== Escherichia coli ygaC (Uncharacterized protein YgaC) [P0AD53] ==

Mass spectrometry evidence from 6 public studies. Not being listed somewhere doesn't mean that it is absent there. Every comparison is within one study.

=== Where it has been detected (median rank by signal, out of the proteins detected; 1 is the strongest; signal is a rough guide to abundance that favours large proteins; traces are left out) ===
- biofilm — rank 1200 of 2400 (1 study)
- cultured cells — rank 1400 of 2200 (3 studies, 1300 to 1500)

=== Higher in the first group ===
- TMN vs water control — biofilms of Escherichia coli strain Ec223 — 2.6-fold (n=4)
- TMN vs water control — biofilms of Escherichia coli variant TMN_1 derived from strain Ec223 — 2.6-fold (n=4)
- TMN vs water control — biofilms of Escherichia coli strain Ec478 — 4-fold (n=4)
- TMN vs water control — biofilms of Escherichia coli strain Ec775 — 2.4-fold (n=4)
- cystobactamid-resistant mutant vs wild type — Escherichia coli clinical isolate 2 cultured to early stationary phase — 1.5-fold (n=4)

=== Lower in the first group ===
- tolC ybjP double deletion vs wild type, exponential phase — Escherichia coli BW25113 cells grown in Mueller Hinton broth, exponential phase — 3.4-fold (n=3)
- Resc4 expression vs natural metC expression — soluble fraction of E. coli delta metC cells grown in minimal medium to stationary phase — 2.2-fold (n=3)